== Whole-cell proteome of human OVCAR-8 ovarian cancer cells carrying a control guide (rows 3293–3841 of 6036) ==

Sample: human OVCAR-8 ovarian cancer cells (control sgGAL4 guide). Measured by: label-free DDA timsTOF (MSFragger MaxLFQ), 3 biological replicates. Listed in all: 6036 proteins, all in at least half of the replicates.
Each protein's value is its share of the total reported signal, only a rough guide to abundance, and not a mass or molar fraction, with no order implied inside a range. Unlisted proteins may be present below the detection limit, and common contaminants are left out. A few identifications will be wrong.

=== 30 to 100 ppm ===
• AACS (Acetoacetyl-CoA synthetase)
• ABCB10 (ATP-binding cassette sub-family B member 10, mitochondrial)
• ABCC1 (Multidrug resistance-associated protein 1)
• ABHD11 (sn-1-specific diacylglycerol lipase ABHD11)
• ABI2 (Abl interactor 2)
• ACAA1 (3-ketoacyl-CoA thiolase, peroxisomal)
• ACAD11 (Acyl-CoA dehydrogenase family member 11)
• ACYP1 (Acylphosphatase-1)
• AGPAT1 (1-acyl-sn-glycerol-3-phosphate acyltransferase alpha)
• AHCTF1 (Protein ELYS)
• AKT1 (RAC-alpha serine/threonine-protein kinase)
• ALDH1L2 (Mitochondrial 10-formyltetrahydrofolate dehydrogenase)
• ALDH5A1 (Succinate-semialdehyde dehydrogenase, mitochondrial)
• ALKBH5 (RNA demethylase ALKBH5)
• ANAPC1 (Anaphase-promoting complex subunit 1)
• ANAPC7 (Anaphase-promoting complex subunit 7)
• ANKMY2 (Ankyrin repeat and MYND domain-containing protein 2)
• ANKRD28 (Serine/threonine-protein phosphatase 6 regulatory ankyrin repeat subunit A)
• ANTXR2 (Anthrax toxin receptor 2)
• APBB1 (Amyloid beta precursor protein binding family B member 1)
• APIP (Methylthioribulose-1-phosphate dehydratase)
• APOO (MICOS complex subunit MIC26)
• APPL1 (DCC-interacting protein 13-alpha)
• ARF5 (ADP-ribosylation factor 5)
• ARFGAP2 (ADP-ribosylation factor GTPase-activating protein 2)
• ARHGEF28 (Rho guanine nucleotide exchange factor 28)
• ARIH2 (E3 ubiquitin-protein ligase ARIH2)
• ARL6IP4 (ADP-ribosylation factor-like protein 6-interacting protein 4)
• ASCC2 (Activating signal cointegrator 1 complex subunit 2)
• ASL (Argininosuccinate lyase)
• ASPSCR1 (Tether containing UBX domain for GLUT4)
• ASS1 (Argininosuccinate synthase)
• ATG16L1 (Autophagy-related protein 16-1)
• ATP5ME (ATP synthase F(0) complex subunit e, mitochondrial)
• ATP6V1F (V-type proton ATPase subunit F)
• ATPAF1 (ATP synthase mitochondrial F1 complex assembly factor 1)
• AURKB (Aurora kinase B)
• B3GLCT (Beta-1,3-glucosyltransferase)
• BAIAP2L1 (BAR/IMD domain-containing adapter protein 2-like 1)
• BAIAP2L2 (BAR/IMD domain-containing adapter protein 2-like 2)
• BAZ1B (Tyrosine-protein kinase BAZ1B)
• BCAR1 (Breast cancer anti-estrogen resistance protein 1)
• BCKDHA (2-oxoisovalerate dehydrogenase subunit alpha, mitochondrial)
• BCKDHB (2-oxoisovalerate dehydrogenase subunit beta, mitochondrial)
• BLOC1S6 (Biogenesis of lysosome-related organelles complex 1 subunit 6)
• BRD8 (Bromodomain-containing protein 8)
• BSDC1 (BSD domain-containing protein 1)
• BUB1 (Mitotic checkpoint serine/threonine-protein kinase BUB1)
• C11orf68 (UPF0696 protein C11orf68)
• C4A (Complement C4-A)
• CA13 (Carbonic anhydrase 13)
• CAMK2D (Calcium/calmodulin-dependent protein kinase type II subunit delta)
• CAPN5 (Calpain-5)
• CASP3 (Caspase-3)
• CCDC12 (Coiled-coil domain-containing protein 12)
• CCDC32 (Coiled-coil domain-containing protein 32)
• CCDC86 (Coiled-coil domain-containing protein 86)
• CCDC88A (Girdin)
• CCNA2 (Cyclin-A2)
• CCNT1 (Cyclin-T1)
• CD109 (CD109 antigen)
• CD99 (CD99 antigen)
• CDC123 (Translation initiation factor eIF2 assembly protein)
• CDC23 (Cell division cycle protein 23 homolog)
• CDKAL1 (Threonylcarbamoyladenosine tRNA methylthiotransferase)
• CDR2L (Cerebellar degeneration-related protein 2-like)
• CDS2 (Phosphatidate cytidylyltransferase 2)
• CDYL (Chromodomain Y-like protein)
• CETN2 (Centrin-2)
• CHAC2 (Glutathione-specific gamma-glutamylcyclotransferase 2)
• CHCHD1 (Small ribosomal subunit protein mS37)
• CHCHD4 (Mitochondrial intermembrane space import and assembly protein 40)
• CHD7 (Chromodomain-helicase-DNA-binding protein 7)
• CHMP3 (Charged multivesicular body protein 3)
• CIT (Citron Rho-interacting kinase)
• CKAP2 (Cytoskeleton-associated protein 2)
• CLK3 (Dual specificity protein kinase CLK3)
• COG1 (Conserved oligomeric Golgi complex subunit 1)
• COG8 (Conserved oligomeric Golgi complex subunit 8)
• COIL (Coilin)
• COL12A1 (Collagen alpha-1(XII) chain)
• COQ9 (Ubiquinone biosynthesis protein COQ9, mitochondrial)
• CPOX (Oxygen-dependent coproporphyrinogen-III oxidase, mitochondrial)
• CPSF4 (Cleavage and polyadenylation specificity factor subunit 4)
• CRNKL1 (Crooked neck-like protein 1)
• CRYZL1 (Quinone oxidoreductase-like protein 1)
• CSNK1E (Casein kinase I isoform epsilon)
• CSPG4 (Chondroitin sulfate proteoglycan 4)
• CTR9 (RNA polymerase-associated protein CTR9 homolog)
• CTTNBP2NL (CTTNBP2 N-terminal-like protein)
• CWC22 (Pre-mRNA-splicing factor CWC22 homolog)
• CYB5R2 (NADH-cytochrome b5 reductase 2)
• CYBA (Cytochrome b-245 light chain)
• DALRD3 (DALR anticodon-binding domain-containing protein 3)
• DCAF8 (DDB1- and CUL4-associated factor 8)
• DDX19A (ATP-dependent RNA helicase DDX19A)
• DDX23 (Probable ATP-dependent RNA helicase DDX23)
• DDX24 (ATP-dependent RNA helicase DDX24)
• DDX52 (Probable ATP-dependent RNA helicase DDX52)
• DDX54 (ATP-dependent RNA helicase DDX54)
• DENND5A (DENN domain-containing protein 5A)
• DHTKD1 (2-oxoadipate dehydrogenase complex component E1)
• DIP2B (Disco-interacting protein 2 homolog B)
• DIS3L2 (DIS3-like exonuclease 2)
• DMAC2L (ATP synthase subunit s, mitochondrial)
• DMXL1 (DmX-like protein 1)
• DMXL2 (DmX-like protein 2)
• DNM1 (Dynamin-1)
• DOHH (Deoxyhypusine hydroxylase)
• DPF2 (Zinc finger protein ubi-d4)
• DPH2 (2-(3-amino-3-carboxypropyl)histidine synthase subunit 2)
• DUS2 (tRNA-dihydrouridine(20) synthase [NAD(P)+]-like)
• DUSP12 (Dual specificity protein phosphatase 12)
• DVL2 (Segment polarity protein dishevelled homolog DVL-2)
• DYNLT3 (Dynein light chain Tctex-type 3)
• DYRK1A (Dual specificity tyrosine-phosphorylation-regulated kinase 1A)
• ECSIT (Evolutionarily conserved signaling intermediate in Toll pathway, mitochondrial)
• EEFSEC (Selenocysteine-specific elongation factor)
• EHBP1L1 (EH domain-binding protein 1-like protein 1)
• EIF2D (Eukaryotic translation initiation factor 2D)
• ELOVL5 (Very long chain fatty acid elongase 5)
• ELP2 (Elongator complex protein 2)
• ELP6 (Elongator complex protein 6)
• EMC2 (ER membrane protein complex subunit 2)
• EMC8 (ER membrane protein complex subunit 8)
• EML2 (Echinoderm microtubule-associated protein-like 2)
• ENDOD1 (Endonuclease domain-containing 1 protein)
• EPB41 (Protein 4.1)
• EPN1 (Epsin-1)
• EPN2 (Epsin-2)
• EPS8 (Epidermal growth factor receptor kinase substrate 8)
• ERCC1 (DNA excision repair protein ERCC-1)
• ERCC6L (DNA excision repair protein ERCC-6-like)
• ERI1 (3'-5' exoribonuclease 1)
• ERMP1 (Endoplasmic reticulum metallopeptidase 1)
• ERO1B (ERO1-like protein beta)
• EVI5L (EVI5-like protein)
• EXOC5 (Exocyst complex component 5)
• EXOC6 (Exocyst complex component 6)
• EXTL2 (Exostosin-like 2)
• EYA3 (Protein phosphatase EYA3)
• F11R (Junctional adhesion molecule A)
• FADS2 (Acyl-CoA 6-desaturase)
• FAM120B (Constitutive coactivator of peroxisome proliferator-activated receptor gamma)
• FANCI (Fanconi anemia group I protein)
• FARP1 (FERM, ARHGEF and pleckstrin domain-containing protein 1)
• FASTKD5 (FAST kinase domain-containing protein 5, mitochondrial)
• FBXL18 (F-box/LRR-repeat protein 18)
• FBXL20 (F-box/LRR-repeat protein 20)
• FCGR1A (High affinity immunoglobulin gamma Fc receptor I)
• FCHO2 (F-BAR domain only protein 2)
• FCHSD1 (F-BAR and double SH3 domains protein 1)
• FGF2 (Fibroblast growth factor 2)
• FNDC3B (Fibronectin type III domain-containing protein 3B)
• FOCAD (Focadhesin)
• FOSL1 (Fos-related antigen 1)
• FRG1 (Protein FRG1)
• FXN (Frataxin, mitochondrial)
• GABPA (GA-binding protein alpha chain)
• GCC1 (GRIP and coiled-coil domain-containing protein 1)
• GCC2 (GRIP and coiled-coil domain-containing protein 2)
• GCSH (Glycine cleavage system H protein, mitochondrial)
• GDAP2 (Ganglioside-induced differentiation-associated protein 2)
• GGA1 (ADP-ribosylation factor-binding protein GGA1)
• GINS2 (DNA replication complex GINS protein PSF2)
• GLRX (Glutaredoxin-1)
• GNAO1 (Guanine nucleotide-binding protein G(o) subunit alpha)
• GNS (N-acetylglucosamine-6-sulfatase)
• GOLM1 (Golgi membrane protein 1)
• GOPC (Golgi-associated PDZ and coiled-coil motif-containing protein)
• GPAT4 (Glycerol-3-phosphate acyltransferase 4)
• GPHN (Gephyrin)
• GPR107 (Protein GPR107)
• GRPEL2 (GrpE protein homolog 2, mitochondrial)
• GSDME (Gasdermin-E)
• GSK3A (Glycogen synthase kinase-3 alpha)
• GSTZ1 (Maleylacetoacetate isomerase)
• GTF2E1 (General transcription factor IIE subunit 1)
• GTF2E2 (Transcription initiation factor IIE subunit beta)
• GTF3C5 (General transcription factor 3C polypeptide 5)
• HACD2 (Very-long-chain (3R)-3-hydroxyacyl-CoA dehydratase 2)
• HACL1 (2-hydroxyacyl-CoA lyase 1)
• HAUS7 (HAUS augmin-like complex subunit 7)
• HEMK2 (Methyltransferase HEMK2)
• HERC5 (E3 ISG15--protein ligase HERC5)
• HIBCH (3-hydroxyisobutyryl-CoA hydrolase, mitochondrial)
• HLTF (Helicase-like transcription factor)
• HMG20A (High mobility group protein 20A)
• HPDL (4-hydroxyphenylpyruvate dioxygenase-like protein)
• HS1BP3 (HCLS1-binding protein 3)
• HS2ST1 (Heparan sulfate 2-O-sulfotransferase 1)
• HSPB2 (Heat shock protein beta-2)
• HTRA2 (Serine protease HTRA2, mitochondrial)
• IBA57 (Iron-sulfur cluster assembly factor IBA57, mitochondrial)
• IBTK (Inhibitor of Bruton tyrosine kinase)
• ICAM2 (Intercellular adhesion molecule 2)
• IFT27 (Intraflagellar transport protein 27 homolog)
• INTS1 (Integrator complex subunit 1)
• INTS3 (Integrator complex subunit 3)
• IRF2BP2 (Interferon regulatory factor 2-binding protein 2)
• ITCH (E3 ubiquitin-protein ligase Itchy homolog)
• ITGA6 (Integrin alpha-6)
• JAGN1 (Protein jagunal homolog 1)
• JUN (Transcription factor Jun)
• KANSL3 (KAT8 regulatory NSL complex subunit 3)
• KAT8 (Histone acetyltransferase KAT8)
• KATNB1 (Katanin p80 WD40 repeat-containing subunit B1)
• KCMF1 (E3 ubiquitin-protein ligase KCMF1)
• KCTD12 (BTB/POZ domain-containing protein KCTD12)
• KHDC4 (KH homology domain-containing protein 4)
• KIAA1671 (Uncharacterized protein KIAA1671)
• KIAA2013 (Uncharacterized protein KIAA2013)
• KIF11 (Kinesin-like protein KIF11)
• KIF1C (Kinesin-like protein KIF1C)
• KIF2C (Kinesin-like protein KIF2C)
• KLC3 (Kinesin light chain 3)
• KTI12 (Protein KTI12 homolog)
• L2HGDH (L-2-hydroxyglutarate dehydrogenase, mitochondrial)
• LANCL1 (Glutathione S-transferase LANCL1)
• LANCL2 (LanC-like protein 2)
• LCMT1 (Leucine carboxyl methyltransferase 1)
• LGMN (Legumain)
• LLGL1 (Lethal(2) giant larvae protein homolog 1)
• LMCD1 (LIM and cysteine-rich domains protein 1)
• LMO7 (LIM domain only protein 7)
• LPP (Lipoma-preferred partner)
• LRRC41 (Leucine-rich repeat-containing protein 41)
• LRWD1 (Leucine-rich repeat and WD repeat-containing protein 1)
• LSM14A (Protein LSM14 homolog A)
• LSM14B (Protein LSM14 homolog B)
• LTN1 (E3 ubiquitin-protein ligase listerin)
• LY6K (Lymphocyte antigen 6K)
• MAD1L1 (Mitotic spindle assembly checkpoint protein MAD1)
• MAFF (Transcription factor MafF)
• MAIP1 (m-AAA protease-interacting protein 1, mitochondrial)
• MAP2K3 (Dual specificity mitogen-activated protein kinase kinase 3)
• MAPK9 (Mitogen-activated protein kinase 9)
• MAPT (Microtubule-associated protein tau)
• MCAT (Malonyl-CoA-acyl carrier protein transacylase, mitochondrial)
• MCRIP1 (Mapk-regulated corepressor-interacting protein 1)
• MED23 (Mediator of RNA polymerase II transcription subunit 23)
• METTL1 (tRNA (guanine-N(7)-)-methyltransferase)
• METTL14 (N(6)-adenosine-methyltransferase non-catalytic subunit METTL14)
• METTL16 (RNA N(6)-adenosine-methyltransferase METTL16)
• METTL26 (Methyltransferase-like 26)
• MGAT2 (Alpha-1,6-mannosyl-glycoprotein 2-beta-N-acetylglucosaminyltransferase)
• MICOS10 (MICOS complex subunit MIC10)
• MID1IP1 (Mid1-interacting protein 1)
• MINPP1 (Multiple inositol polyphosphate phosphatase 1)
• MLF2 (Myeloid leukemia factor 2)
• MMAB (Corrinoid adenosyltransferase MMAB)
• MOSPD2 (Motile sperm domain-containing protein 2)
• MRPL14 (Large ribosomal subunit protein uL14m)
• MRPL21 (Large ribosomal subunit protein bL21m)
• MRPL40 (Large ribosomal subunit protein mL40)
• MRPL47 (Large ribosomal subunit protein uL29m)
• MRPL51 (Large ribosomal subunit protein mL51)
• MRPL54 (Large ribosomal subunit protein mL54)
• MRPS11 (Small ribosomal subunit protein uS11m)
• MRPS14 (Small ribosomal subunit protein uS14m)
• MRPS17 (Small ribosomal subunit protein uS17m)
• MRPS18A (Large ribosomal subunit protein mL66)
• MRPS24 (Small ribosomal subunit protein uS3m)
• MRPS6 (Small ribosomal subunit protein bS6m)
• MRRF (Ribosome-recycling factor, mitochondrial)
• MSH3 (DNA mismatch repair protein Msh3)
• MTMR2 (Phosphatidylinositol-3,5-bisphosphate 3-phosphatase MTMR2)
• MTMR6 (Phosphatidylinositol-3,5-bisphosphate 3-phosphatase MTMR6)
• MYADM (Myeloid-associated differentiation marker)
• MYO5A (Unconventional myosin-Va)
• MYSM1 (Deubiquitinase MYSM1)
• NBEAL2 (Neurobeachin-like protein 2)
• NCBP3 (Nuclear cap-binding protein subunit 3)
• NCKIPSD (NCK-interacting protein with SH3 domain)
• NCOA5 (Nuclear receptor coactivator 5)
• NCOR2 (Nuclear receptor corepressor 2)
• NCS1 (Neuronal calcium sensor 1)
• NCSTN (Nicastrin)
• NDC80 (Kinetochore protein NDC80 homolog)
• NDUFA2 (NADH dehydrogenase [ubiquinone] 1 alpha subcomplex subunit 2)
• NDUFAF3 (NADH dehydrogenase [ubiquinone] 1 alpha subcomplex assembly factor 3)
• NDUFB5 (NADH dehydrogenase [ubiquinone] 1 beta subcomplex subunit 5, mitochondrial)
• NDUFC2 (NADH dehydrogenase [ubiquinone] 1 subunit C2)
• NEDD4 (E3 ubiquitin-protein ligase NEDD4)
• NEK7 (Serine/threonine-protein kinase Nek7)
• NEMF (Ribosome quality control complex subunit NEMF)
• NFIC (Nuclear factor 1 C-type)
• NFXL1 (NF-X1-type zinc finger protein NFXL1)
• NGDN (Neuroguidin)
• NGLY1 (Peptide-N(4)-(N-acetyl-beta-glucosaminyl)asparagine amidase)
• NIT2 (Omega-amidase NIT2)
• NMT2 (Glycylpeptide N-tetradecanoyltransferase 2)
• NOC4L (Nucleolar complex protein 4 homolog)
• NOL3 (Nucleolar protein 3)
• NOP14 (Nucleolar protein 14)
• NOP9 (Nucleolar protein 9)
• NPC2 (NPC intracellular cholesterol transporter 2)
• NRM (Nurim)
• NSUN5 (28S rRNA (cytosine-C(5))-methyltransferase)
• NTAN1 (Protein N-terminal asparagine amidohydrolase)
• NUBPL (Iron-sulfur cluster transfer protein NUBPL)
• NUDCD3 (NudC domain-containing protein 3)
• NUDT15 (Nucleotide triphosphate diphosphatase NUDT15)
• NUMB (Protein numb homolog)
• OCC1 (Overexpressed in colon carcinoma 1 protein)
• OCIAD2 (OCIA domain-containing protein 2)
• OCLN (Occludin)
• OCRL (Inositol polyphosphate 5-phosphatase OCRL)
• OGFR (Opioid growth factor receptor)
• OGT (UDP-N-acetylglucosamine--peptide N-acetylglucosaminyltransferase 110 kDa subunit)
• ORC3 (Origin recognition complex subunit 3)
• OSBPL3 (Oxysterol-binding protein-related protein 3)
• OTULIN (Ubiquitin thioesterase otulin)
• P3H4 (Endoplasmic reticulum protein SC65)
• PAF1 (RNA polymerase II-associated factor 1 homolog)
• PAK4 (Serine/threonine-protein kinase PAK 4)
• PARD3 (Partitioning defective 3 homolog)
• PASK (PAS domain-containing serine/threonine-protein kinase)
• PATL1 (Protein PAT1 homolog 1)
• PCCA (Propionyl-CoA carboxylase alpha chain, mitochondrial)
• PCID2 (PCI domain-containing protein 2)
• PDE4DIP (Myomegalin)
• PDE6D (Retinal rod rhodopsin-sensitive cGMP 3',5'-cyclic phosphodiesterase subunit delta)
• PDE7A (High affinity 3',5'-cyclic-AMP phosphodiesterase 7A)
• PDLIM3 (PDZ and LIM domain protein 3)
• PDRG1 (p53 and DNA damage-regulated protein 1)
• PDSS1 (All trans-polyprenyl-diphosphate synthase PDSS1)
• PDZD11 (PDZ domain-containing protein 11)
• PHAX (Phosphorylated adapter RNA export protein)
• PI4KA (Phosphatidylinositol 4-kinase alpha)
• PIH1D1 (PIH1 domain-containing protein 1)
• PIK3C2A (Phosphatidylinositol 4-phosphate 3-kinase C2 domain-containing subunit alpha)
• PIK3CB (Phosphatidylinositol 4,5-bisphosphate 3-kinase catalytic subunit beta isoform)
• PIK3R1 (Phosphatidylinositol 3-kinase regulatory subunit alpha)
• PIN4 (Peptidyl-prolyl cis-trans isomerase NIMA-interacting 4)
• PIP4K2A (Phosphatidylinositol 5-phosphate 4-kinase type-2 alpha)
• PKN1 (Serine/threonine-protein kinase N1)
• PLBD2 (Putative phospholipase B-like 2)
• PLEKHG4 (Puratrophin-1)
• PLXNB2 (Plexin-B2)
• PML (Protein PML)
• POLA2 (DNA polymerase alpha subunit B)
• POLD2 (DNA polymerase delta subunit 2)
• POLD4 (DNA polymerase delta subunit 4)
• POLR2G (DNA-directed RNA polymerase II subunit RPB7)
• POLR2L (DNA-directed RNA polymerases I, II, and III subunit RPABC5)
• POLR3B (DNA-directed RNA polymerase III subunit RPC2)
• POP4 (Ribonuclease P protein subunit p29)
• POTEF (POTE ankyrin domain family member F)
• PPFIA1 (Liprin-alpha-1)
• PPIL1 (Peptidyl-prolyl cis-trans isomerase-like 1)
• PPP1R10 (Serine/threonine-protein phosphatase 1 regulatory subunit 10)
• PPP1R13L (RelA-associated inhibitor)
• PPP2R5C (Serine/threonine-protein phosphatase 2A 56 kDa regulatory subunit gamma isoform)
• PPP3CB (Serine/threonine-protein phosphatase 2B catalytic subunit beta isoform)
• PPP6R1 (Serine/threonine-protein phosphatase 6 regulatory subunit 1)
• PPWD1 (Peptidylprolyl isomerase domain and WD repeat-containing protein 1)
• PQBP1 (Polyglutamine-binding protein 1)
• PRC1 (Protein regulator of cytokinesis 1)
• PRKAR2B (cAMP-dependent protein kinase type II-beta regulatory subunit)
• PRKCD (Protein kinase C delta type)
• PRP4K (Serine/threonine-protein kinase PRP4 homolog)
• PRTFDC1 (Phosphoribosyltransferase domain-containing protein 1)
• PSAP (Prosaposin)
• PSMB8 (Proteasome subunit beta type-8)
• PSMB9 (Proteasome subunit beta type-9)
• PSME3IP1 (PSME3-interacting protein)
• PTPN2 (Tyrosine-protein phosphatase non-receptor type 2)
• PTPRF (Receptor-type tyrosine-protein phosphatase F)
• PTS (6-pyruvoyl tetrahydrobiopterin synthase)
• Q6ZSR9 (Uncharacterized protein FLJ45252)
• QSER1 (Glutamine and serine-rich protein 1)
• QTRT1 (Queuine tRNA-ribosyltransferase catalytic subunit 1)
• QTRT2 (Queuine tRNA-ribosyltransferase accessory subunit 2)
• RAB2B (Ras-related protein Rab-2B)
• RAB34 (Ras-related protein Rab-34)
• RAB9A (Ras-related protein Rab-9A)
• RABEP2 (Rab GTPase-binding effector protein 2)
• RABGAP1L (Rab GTPase-activating protein 1-like)
• RACGAP1 (Rac GTPase-activating protein 1)
• RALGAPA1 (Ral GTPase-activating protein subunit alpha-1)
• RANBP9 (Ran-binding protein 9)
• RAPGEF6 (Rap guanine nucleotide exchange factor 6)
• RAPH1 (Ras-associated and pleckstrin homology domains-containing protein 1)
• RASA1 (Ras GTPase-activating protein 1)
• RBBP9 (Serine hydrolase RBBP9)
• RBFOX2 (RNA binding protein fox-1 homolog 2)
• RBM5 (RNA-binding protein 5)
• RBM6 (RNA-binding protein 6)
• RBM7 (RNA-binding protein 7)
• RELB (Transcription factor RelB)
• RGL2 (Ral guanine nucleotide dissociation stimulator-like 2)
• RHOT1 (Mitochondrial Rho GTPase 1)
• RIMOC1 (RAB7A-interacting MON1-CCZ1 complex subunit 1)
• RING1 (E3 ubiquitin-protein ligase RING1)
• RIPK1 (Receptor-interacting serine/threonine-protein kinase 1)
• RMDN3 (Regulator of microtubule dynamics protein 3)
• RNASEH2B (Ribonuclease H2 subunit B)
• RNF126 (E3 ubiquitin-protein ligase RNF126)
• RNF213 (E3 ubiquitin-protein ligase RNF213)
• RNF214 (RING finger protein 214)
• RNF25 (E3 ubiquitin-protein ligase RNF25)
• RNF7 (RING-box protein 2)
• ROCK1 (Rho-associated protein kinase 1)
• RPAP1 (RNA polymerase II-associated protein 1)
• RPAP3 (RNA polymerase II-associated protein 3)
• RPE (Ribulose-phosphate 3-epimerase)
• RPP38 (Ribonuclease P protein subunit p38)
• RPRD1A (Regulation of nuclear pre-mRNA domain-containing protein 1A)
• RREB1 (Ras-responsive element-binding protein 1)
• RRP7A (Ribosomal RNA-processing protein 7 homolog A)
• RRP8 (Ribosomal RNA-processing protein 8)
• RTF1 (RNA polymerase-associated protein RTF1 homolog)
• RUFY2 (RUN and FYVE domain-containing protein 2)
• RWDD4 (RWD domain-containing protein 4)
• RXRB (Retinoic acid receptor RXR-beta)
• SAAL1 (Protein SAAL1)
• SAMD9 (Sterile alpha motif domain-containing protein 9)
• SAP130 (Histone deacetylase complex subunit SAP130)
• SCAF8 (SR-related and CTD-associated factor 8)
• SCAMP2 (Secretory carrier-associated membrane protein 2)
• SDF4 (45 kDa calcium-binding protein)
• SEC24B (Protein transport protein Sec24B)
• SEC62 (Translocation protein SEC62)
• SELENOI (Ethanolaminephosphotransferase 1)
• SENP3 (Sentrin-specific protease 3)
• SENP5 (Sentrin-specific protease 5)
• SERINC3 (Serine incorporator 3)
• SERPINB8 (Serpin B8)
• SETD7 (Histone-lysine N-methyltransferase SETD7)
• SFXN3 (Sideroflexin-3)
• SGPP1 (Sphingosine-1-phosphate phosphatase 1)
• SGTB (Small glutamine-rich tetratricopeptide repeat-containing protein beta)
• SH3KBP1 (SH3 domain-containing kinase-binding protein 1)
• SHTN1 (Shootin-1)
• SIGMAR1 (Sigma non-opioid intracellular receptor 1)
• SIRT5 (NAD-dependent protein deacylase sirtuin-5, mitochondrial)
• SIRT6 (NAD-dependent protein deacylase sirtuin-6)
• SLC20A2 (Sodium-dependent phosphate transporter 2)
• SLC25A19 (Mitochondrial thiamine pyrophosphate carrier)
• SLC27A4 (Long-chain fatty acid transport protein 4)
• SLC2A3 (Solute carrier family 2, facilitated glucose transporter member 3)
• SLC35F2 (Solute carrier family 35 member F2)
• SLC4A7 (Sodium bicarbonate cotransporter 3)
• SLX9 (Ribosome biogenesis protein SLX9 homolog)
• SMAD4 (Mothers against decapentaplegic homolog 4)
• SMG8 (Nonsense-mediated mRNA decay factor SMG8)
• SMIM12 (Small integral membrane protein 12)
• SMIM20 (Small integral membrane protein 20)
• SMPD4 (Sphingomyelin phosphodiesterase 4)
• SMURF2 (E3 ubiquitin-protein ligase SMURF2)
• SOWAHC (Ankyrin repeat domain-containing protein SOWAHC)
• SPAG7 (Sperm-associated antigen 7)
• SPIN1 (Spindlin-1)
• SPINT2 (Kunitz-type protease inhibitor 2)
• SQOR (Sulfide:quinone oxidoreductase, mitochondrial)
• SREK1 (Splicing regulatory glutamine/lysine-rich protein 1)
• STAM2 (Signal transducing adapter molecule 2)
• STARD10 (START domain-containing protein 10)
• STAU2 (Double-stranded RNA-binding protein Staufen homolog 2)
• STK26 (Serine/threonine-protein kinase 26)
• STK38 (Serine/threonine-protein kinase 38)
• STX16 (Syntaxin-16)
• STXBP6 (Syntaxin-binding protein 6)
• SUPT6H (Transcription elongation factor SPT6)
• TAB2 (TGF-beta-activated kinase 1 and MAP3K7-binding protein 2)
• TAP1 (Antigen peptide transporter 1)
• TARS2 (Threonine--tRNA ligase, mitochondrial)
• TBC1D2 (TBC1 domain family member 2A)
• TEAD4 (Transcriptional enhancer factor TEF-3)
• TERF2 (Telomeric repeat-binding factor 2)
• TERF2IP (Telomeric repeat-binding factor 2-interacting protein 1)
• TEX2 (Testis-expressed protein 2)
• TEX264 (Testis-expressed protein 264)
• TFAP2A (Transcription factor AP-2-alpha)
• TGOLN2 (Trans-Golgi network integral membrane protein 2)
• THOC7 (THO complex subunit 7)
• THUMPD3 (tRNA (guanine(6)-N(2))-methyltransferase THUMP3)
• THYN1 (Thymocyte nuclear protein 1)
• TIMELESS (Protein timeless homolog)
• TKFC (Triokinase/FMN cyclase)
• TMED4 (Transmembrane emp24 domain-containing protein 4)
• TMEM165 (Putative divalent cation/proton antiporter TMEM165)
• TMEM177 (Transmembrane protein 177)
• TMEM209 (Transmembrane protein 209)
• TMT1B (Thiol S-methyltransferase TMT1B)
• TMX4 (Thioredoxin-related transmembrane protein 4)
• TOM1 (Target of Myb1 membrane trafficking protein)
• TOM1L1 (TOM1-like protein 1)
• TOR1A (Torsin-1A)
• TRIM58 (E3 ubiquitin-protein ligase TRIM58)
• TRIP12 (E3 ubiquitin-protein ligase TRIP12)
• TSC2 (Tuberin)
• TSR2 (Pre-rRNA-processing protein TSR2 homolog)
• TTC27 (Tetratricopeptide repeat protein 27)
• TTC4 (Tetratricopeptide repeat protein 4)
• TTK (Dual specificity protein kinase TTK)
• TTL (Tubulin--tyrosine ligase)
• TXLNA (Alpha-taxilin)
• UBAC2 (Ubiquitin-associated domain-containing protein 2)
• UBE2B (Ubiquitin-conjugating enzyme E2 B)
• UBE2G2 (Ubiquitin-conjugating enzyme E2 G2)
• UBE2L6 (Ubiquitin/ISG15-conjugating enzyme E2 L6)
• UBE2Q1 (Ubiquitin-conjugating enzyme E2 Q1)
• UBL3 (Ubiquitin-like protein 3)
• UBL5 (Ubiquitin-like protein 5)
• UBR7 (Putative E3 ubiquitin-protein ligase UBR7)
• UNK (RING finger protein unkempt homolog)
• UPP1 (Uridine phosphorylase 1)
• URM1 (Ubiquitin-related modifier 1)
• USP24 (Ubiquitin carboxyl-terminal hydrolase 24)
• USP25 (Ubiquitin carboxyl-terminal hydrolase 25)
• USP34 (Ubiquitin carboxyl-terminal hydrolase 34)
• USP47 (Ubiquitin carboxyl-terminal hydrolase 47)
• UTP3 (Something about silencing protein 10)
• UTP6 (U3 small nucleolar RNA-associated protein 6 homolog)
• UXT (Protein UXT)
• VAMP2 (Vesicle-associated membrane protein 2)
• VMP1 (Vacuole membrane protein 1)
• VPS16 (Vacuolar protein sorting-associated protein 16 homolog)
• VPS33A (Vacuolar protein sorting-associated protein 33A)
• VPS33B (Vacuolar protein sorting-associated protein 33B)
• VPS36 (Vacuolar protein-sorting-associated protein 36)
• VPS45 (Vacuolar protein sorting-associated protein 45)
• WDR11 (WD repeat-containing protein 11)
• WDR4 (tRNA (guanine-N(7)-)-methyltransferase non-catalytic subunit WDR4)
• WDR48 (WD repeat-containing protein 48)
• WDR55 (WD repeat-containing protein 55)
• WDR62 (WD repeat-containing protein 62)
• WDR81 (WD repeat-containing protein 81)
• WFS1 (Wolframin)
• WLS (Protein wntless homolog)
• YIPF3 (Protein YIPF3)
• YIPF6 (Protein YIPF6)
• YME1L1 (ATP-dependent zinc metalloprotease YME1L1)
• YY1 (Transcriptional repressor protein YY1)
• ZC3H13 (Zinc finger CCCH domain-containing protein 13)
• ZFAND2B (AN1-type zinc finger protein 2B)
• ZFYVE1 (Zinc finger FYVE domain-containing protein 1)
• ZFYVE16 (Zinc finger FYVE domain-containing protein 16)
• ZNF114 (Zinc finger protein 114)
• ZNF143 (Zinc finger protein 143)
• ZNF217 (Zinc finger protein 217)
• ZNF292 (Zinc finger protein 292)
• ZNF462 (Zinc finger protein 462)
• ZNF593 (Zinc finger protein 593)
• ZNF598 (E3 ubiquitin-protein ligase ZNF598)
• ZNF646 (Zinc finger protein 646)
• ZPR1 (Zinc finger protein ZPR1)